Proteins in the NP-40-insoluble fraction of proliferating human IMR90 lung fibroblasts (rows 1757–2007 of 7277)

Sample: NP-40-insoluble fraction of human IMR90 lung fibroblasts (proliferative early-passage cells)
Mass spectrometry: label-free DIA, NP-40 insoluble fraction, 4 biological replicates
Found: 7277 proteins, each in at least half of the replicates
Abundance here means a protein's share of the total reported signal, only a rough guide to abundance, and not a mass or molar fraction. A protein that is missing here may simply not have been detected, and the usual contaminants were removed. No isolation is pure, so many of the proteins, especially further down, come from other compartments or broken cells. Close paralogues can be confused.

FLNB, Filamin-B	0.013%
ACADVL, Very long-chain specific acyl-CoA dehydrogenase, mitochondrial	0.013%
XPO5, Exportin-5	0.013%
DNAJC9, DnaJ homolog subfamily C member 9	0.013%
TRIM27, Zinc finger protein RFP	0.013%
EARS2, Nondiscriminating glutamyl-tRNA synthetase EARS2, mitochondrial	0.013%
LARP4, La-related protein 4	0.013%
NUP133, Nuclear pore complex protein Nup133	0.013%
SLC25A6, ADP/ATP translocase 3	0.013%
RSL24D1, Probable ribosome biogenesis protein RLP24	0.013%
DPH5, Diphthine methyl ester synthase	0.013%
TTLL12, Tubulin--tyrosine ligase-like protein 12	0.013%
CBX5, Chromobox protein homolog 5	0.013%
PACSIN3, Protein kinase C and casein kinase substrate in neurons protein 3	0.013%
GPSM1, G-protein-signaling modulator 1	0.013%
DNAAF5, Dynein axonemal assembly factor 5	0.013%
LUC7L3, Luc7-like protein 3	0.013%
SMC1A, Structural maintenance of chromosomes protein 1A	0.013%
UQCRB, Cytochrome b-c1 complex subunit 7	0.013%
KCT2, Keratinocyte-associated transmembrane protein 2	0.013%
RTN3, Reticulon-3	0.013%
EEA1, Early endosome antigen 1	0.013%
CTR9, RNA polymerase-associated protein CTR9 homolog	0.013%
FARP1, FERM, ARHGEF and pleckstrin domain-containing protein 1	0.013%
MED20, Mediator of RNA polymerase II transcription subunit 20	0.013%
MRPL13, Large ribosomal subunit protein uL13m	0.013%
UTP6, U3 small nucleolar RNA-associated protein 6 homolog	0.013%
PSMB7, Proteasome subunit beta type-7	0.013%
WDR36, WD repeat-containing protein 36	0.013%
PRDX5, Peroxiredoxin-5, mitochondrial	0.013%
MAGED2, Melanoma-associated antigen D2	0.013%
EDIL3, EGF-like repeat and discoidin I-like domain-containing protein 3	0.013%
HLA-A, HLA class I histocompatibility antigen, A alpha chain	0.013%
CFL2, Cofilin-2	0.013%
GJA1, Gap junction alpha-1 protein	0.013%
CDK11B, Cyclin-dependent kinase 11B	0.013%
RBM28, RNA-binding protein 28	0.013%
ATP2B4, Plasma membrane calcium-transporting ATPase 4	0.013%
PMPCA, Mitochondrial-processing peptidase subunit alpha	0.013%
PWP1, Periodic tryptophan protein 1 homolog	0.013%
AGPS, Alkyldihydroxyacetonephosphate synthase, peroxisomal	0.013%
BCS1L, Mitochondrial chaperone BCS1	0.013%
EMC1, ER membrane protein complex subunit 1	0.013%
FKBP10, Peptidyl-prolyl cis-trans isomerase FKBP10	0.013%
POLR2C, DNA-directed RNA polymerase II subunit RPB3	0.013%
ADAM10, Disintegrin and metalloproteinase domain-containing protein 10	0.013%
WDR3, WD repeat-containing protein 3	0.013%
LANCL2, LanC-like protein 2	0.013%
CLINT1, Clathrin interactor 1	0.013%
PWP2, Periodic tryptophan protein 2 homolog	0.013%
STX7, Syntaxin-7	0.013%
PLPP1, Phospholipid phosphatase 1	0.013%
PAPSS1, Bifunctional 3'-phosphoadenosine 5'-phosphosulfate synthase 1	0.013%
SCAMP4, Secretory carrier-associated membrane protein 4	0.013%, detected in 3 of 4
PALM2AKAP2, PALM2-AKAP2 fusion protein	0.013%
FARSA, Phenylalanine--tRNA ligase alpha subunit	0.012%
NCOA4, Nuclear receptor coactivator 4	0.012%
EVA1A, Protein eva-1 homolog A	0.012%
PSMD10, 26S proteasome non-ATPase regulatory subunit 10	0.012%
KTN1, Kinectin	0.012%
RRP1B, Ribosomal RNA processing protein 1 homolog B	0.012%
HSDL1, Inactive hydroxysteroid dehydrogenase-like protein 1	0.012%
FNDC3B, Fibronectin type III domain-containing protein 3B	0.012%
RIN1, Ras and Rab interactor 1	0.012%
AP1S2, AP-1 complex subunit sigma-2	0.012%
ELP2, Elongator complex protein 2	0.012%
SRP19, Signal recognition particle 19 kDa protein	0.012%
COPG2, Coatomer subunit gamma-2	0.012%
ZFAND2B, AN1-type zinc finger protein 2B	0.012%
MRPL49, Large ribosomal subunit protein mL49	0.012%
CCNC, Cyclin-C	0.012%
SPRYD7, SPRY domain-containing protein 7	0.012%
PACSIN2, Protein kinase C and casein kinase substrate in neurons protein 2	0.012%
ANXA4, Annexin A4	0.012%
RBM17, Splicing factor 45	0.012%
TMUB1, Transmembrane and ubiquitin like domain containing 1	0.012%
IST1, IST1 homolog	0.012%
GREM1, Gremlin-1	0.012%
PTGES2, Prostaglandin E synthase 2	0.012%
STXBP1, Syntaxin-binding protein 1	0.012%
FTSJ3, pre-rRNA 2'-O-ribose RNA methyltransferase FTSJ3	0.012%
EXOC2, Exocyst complex component 2	0.012%
PMVK, Phosphomevalonate kinase	0.012%
NUP205, Nuclear pore complex protein Nup205	0.012%
NELFB, Negative elongation factor B	0.012%
RTL8C, Retrotransposon Gag-like protein 8C	0.012%
MRPS25, Small ribosomal subunit protein mS25	0.012%
SCYL1, N-terminal kinase-like protein	0.012%
TNC, Tenascin	0.012%
PPIL1, Peptidyl-prolyl cis-trans isomerase-like 1	0.012%
RRP1, Ribosomal RNA processing protein 1 homolog A	0.012%
MRPL15, Large ribosomal subunit protein uL15m	0.012%
LSG1, Large subunit GTPase 1 homolog	0.012%
AK1, Adenylate kinase isoenzyme 1	0.012%
CHERP, Calcium homeostasis endoplasmic reticulum protein	0.012%
DCK, Deoxycytidine kinase	0.012%
PLRG1, Pleiotropic regulator 1	0.012%
EXOSC10, Exosome complex component 10	0.012%
RER1, Protein RER1	0.012%
TFB1M, Dimethyladenosine transferase 1, mitochondrial	0.012%
OAS3, 2'-5'-oligoadenylate synthase 3	0.012%
XRN2, 5'-3' exoribonuclease 2	0.012%
TTN, Titin	0.012%
GLYR1, Cytokine-like nuclear factor N-PAC	0.012%
MSMO1, Methylsterol monooxygenase 1	0.012%
MACROD1, ADP-ribose glycohydrolase MACROD1	0.012%
OXA1L, Mitochondrial inner membrane protein OXA1L	0.012%
FBLN1, Fibulin-1	0.012%
CDK1, Cyclin-dependent kinase 1	0.012%
ATP8B1, Phospholipid-transporting ATPase IC	0.012%
VPS26B, Vacuolar protein sorting-associated protein 26B	0.012%
CYB5B, Cytochrome b5 type B	0.012%
TBC1D23, TBC1 domain family member 23	0.012%
AUP1, Lipid droplet-regulating VLDL assembly factor AUP1	0.012%
RAB11B, Ras-related protein Rab-11B	0.012%
ALDH16A1, Aldehyde dehydrogenase family 16 member A1	0.012%
MTPN, Myotrophin	0.012%
HSP90AB2P, Putative heat shock protein HSP 90-beta 2	0.012%, detected in 3 of 4
DDX41, Probable ATP-dependent RNA helicase DDX41	0.012%
ERP44, Endoplasmic reticulum resident protein 44	0.012%
DDX49, Probable ATP-dependent RNA helicase DDX49	0.012%
CAMK2G, Calcium/calmodulin-dependent protein kinase type II subunit gamma	0.012%
ACBD3, Golgi resident protein GCP60	0.012%
ENG, Endoglin	0.012%
YTHDF2, YTH domain-containing family protein 2	0.012%
ETF1, Eukaryotic peptide chain release factor subunit 1	0.012%
SKIC3, Superkiller complex protein 3	0.012%
MYO1E, Unconventional myosin-Ie	0.012%
TNFRSF1A, Tumor necrosis factor receptor superfamily member 1A	0.012%
RAE1, mRNA export factor RAE1	0.012%
PHLDB1, Pleckstrin homology-like domain family B member 1	0.012%
GPS2, G protein pathway suppressor 2	0.012%
TAF15, TATA-binding protein-associated factor 2N	0.012%
HEATR1, HEAT repeat-containing protein 1	0.012%
ANTXR2, Anthrax toxin receptor 2	0.012%
COPS8, COP9 signalosome complex subunit 8	0.012%
NAA50, N-alpha-acetyltransferase 50	0.012%
NNMT, Nicotinamide N-methyltransferase	0.012%
ATG9A, Autophagy-related protein 9A	0.012%
DDI2, Protein DDI1 homolog 2	0.012%
ACSF2, Medium-chain acyl-CoA ligase ACSF2, mitochondrial	0.012%
ARMC6, Armadillo repeat-containing protein 6	0.012%
CTPS2, CTP synthase 2	0.012%
NUP37, Nucleoporin Nup37	0.012%
USE1, Vesicle transport protein USE1	0.012%
DGKA, Diacylglycerol kinase alpha	0.012%
DCN, Decorin	0.012%
SEC63, Translocation protein SEC63 homolog	0.012%
FBXO45, F-box/SPRY domain-containing protein 1	0.012%
HELLS, Lymphoid-specific helicase	0.012%
CUL1, Cullin-1	0.012%
PDXP, Chronophin	0.012%
MPC2, Mitochondrial pyruvate carrier 2	0.012%
RPF1, Ribosome production factor 1	0.012%
RAB8B, Ras-related protein Rab-8B	0.012%
IMPDH2, Inosine-5'-monophosphate dehydrogenase 2	0.012%
TUBG1, Tubulin gamma chain	0.012%
MOSPD1, Motile sperm domain-containing protein 1	0.012%
NOC3L, Nucleolar complex protein 3 homolog	0.012%
ARMC10, Armadillo repeat-containing protein 10	0.012%
NEGR1, Neuronal growth regulator 1	0.012%
SCARA3, Scavenger receptor class A member 3	0.012%
TRIM32, E3 ubiquitin-protein ligase TRIM32	0.012%
DIS3, Exosome complex exonuclease RRP44	0.012%
UBE2N, Ubiquitin-conjugating enzyme E2 N	0.012%
AKAP8, A-kinase anchor protein 8	0.012%
RCN2, Reticulocalbin-2	0.012%
MSH6, DNA mismatch repair protein Msh6	0.011%
SH3BGRL3, SH3 domain-binding glutamic acid-rich-like protein 3	0.011%
CTU2, Cytoplasmic tRNA 2-thiolation protein 2	0.011%
MRPS35, Small ribosomal subunit protein mS35	0.011%
ATP6V0A2, V-type proton ATPase 116 kDa subunit a 2	0.011%
S100A16, Protein S100-A16	0.011%
SAMD1, Sterile alpha motif domain-containing protein 1	0.011%
PTRH2, Peptidyl-tRNA hydrolase 2, mitochondrial	0.011%
MYG1, MYG1 exonuclease	0.011%
ITGA3, Integrin alpha-3	0.011%
MRPS9, Small ribosomal subunit protein uS9m	0.011%
COG4, Conserved oligomeric Golgi complex subunit 4	0.011%
MAP1B, Microtubule-associated protein 1B	0.011%
ATP6V1H, V-type proton ATPase subunit H	0.011%
ATXN2, Ataxin-2	0.011%
SURF6, Surfeit locus protein 6	0.011%
PNN, Pinin	0.011%
LARP4B, La-related protein 4B	0.011%
GCAT, 2-amino-3-ketobutyrate coenzyme A ligase, mitochondrial	0.011%
GNE, Bifunctional UDP-N-acetylglucosamine 2-epimerase/N-acetylmannosamine kinase	0.011%
NOP16, Nucleolar protein 16	0.011%
NACC1, Nucleus accumbens-associated protein 1	0.011%
BPNT2, Golgi-resident adenosine 3',5'-bisphosphate 3'-phosphatase	0.011%
TUBGCP3, Gamma-tubulin complex component 3	0.011%
AGK, Acylglycerol kinase, mitochondrial	0.011%
MRPL4, Large ribosomal subunit protein uL4m	0.011%
TEX10, Testis-expressed protein 10	0.011%
CASP1, Caspase-1	0.011%
TIA1, Cytotoxic granule associated RNA binding protein TIA1	0.011%
SLC20A1, Sodium-dependent phosphate transporter 1	0.011%
HMOX1, Heme oxygenase 1	0.011%
CUL4B, Cullin-4B	0.011%
ULBP3, UL16-binding protein 3	0.011%
KIRREL1, Kin of IRRE-like protein 1	0.011%
STX8, Syntaxin-8	0.011%
USP9X, Ubiquitin carboxyl-terminal hydrolase 9X	0.011%
MCM2, DNA replication licensing factor MCM2	0.011%
FASTKD3, FAST kinase domain-containing protein 3, mitochondrial	0.011%
TK1, Thymidine kinase, cytosolic	0.011%
TTC38, Tetratricopeptide repeat protein 38	0.011%
DHRS1, Dehydrogenase/reductase SDR family member 1	0.011%
P3H3, Prolyl 3-hydroxylase 3	0.011%
ADAM12, Disintegrin and metalloproteinase domain-containing protein 12	0.011%, detected in 3 of 4
PKD2, Polycystin-2	0.011%
TTC4, Tetratricopeptide repeat protein 4	0.011%
RBM10, RNA-binding protein 10	0.011%
NBAS, NBAS subunit of NRZ tethering complex	0.011%
SLC25A12, Electrogenic aspartate/glutamate antiporter SLC25A12, mitochondrial	0.011%
SLC2A10, Solute carrier family 2, facilitated glucose transporter member 10	0.011%
DDX54, ATP-dependent RNA helicase DDX54	0.011%
TBCC, Tubulin-specific chaperone C	0.011%
RAB3GAP2, Rab3 GTPase-activating protein non-catalytic subunit	0.011%
CHD4, Chromodomain-helicase-DNA-binding protein 4	0.011%
ISG15, Ubiquitin-like protein ISG15	0.011%
PPP2R5E, Serine/threonine-protein phosphatase 2A 56 kDa regulatory subunit epsilon isoform	0.011%
INTS5, Integrator complex subunit 5	0.011%
SMC2, Structural maintenance of chromosomes protein 2	0.011%
VPS41, Vacuolar protein sorting-associated protein 41 homolog	0.011%
UHRF1, E3 ubiquitin-protein ligase UHRF1	0.011%
VPS33A, Vacuolar protein sorting-associated protein 33A	0.011%
S100A9, Protein S100-A9	0.011%
LRRFIP2, Leucine-rich repeat flightless-interacting protein 2	0.011%
CYC1, Cytochrome c1, heme protein, mitochondrial	0.011%
SMYD5, Protein-lysine N-trimethyltransferase SMYD5	0.011%
BST1, ADP-ribosyl cyclase/cyclic ADP-ribose hydrolase 2	0.011%
C1QBP, Complement component 1 Q subcomponent-binding protein, mitochondrial	0.011%
MPST, 3-mercaptopyruvate sulfurtransferase	0.011%
MYEF2, Myelin expression factor 2	0.011%
SMPD4, Sphingomyelin phosphodiesterase 4	0.011%
ASCC3, Activating signal cointegrator 1 complex subunit 3	0.011%
SUB1, Activated RNA polymerase II transcriptional coactivator p15	0.011%
BAZ1B, Tyrosine-protein kinase BAZ1B	0.011%
AHSA1, Activator of 90 kDa heat shock protein ATPase homolog 1	0.011%
MTG1, Mitochondrial ribosome-associated GTPase 1	0.011%
COX7B, Cytochrome c oxidase subunit 7B, mitochondrial	0.011%, detected in 2 of 4
AHCTF1, Protein ELYS	0.011%
DHX37, Probable ATP-dependent RNA helicase DHX37	0.011%
FBXL18, F-box/LRR-repeat protein 18	0.011%
ZW10, Centromere/kinetochore protein zw10 homolog	0.011%
MRPL18, Large ribosomal subunit protein uL18m	0.011%
DYNLRB1, Dynein light chain roadblock-type 1	0.011%
COG8, Conserved oligomeric Golgi complex subunit 8	0.011%
HNRNPUL1, Heterogeneous nuclear ribonucleoprotein U-like protein 1	0.011%
PPP1R8, Nuclear inhibitor of protein phosphatase 1	0.011%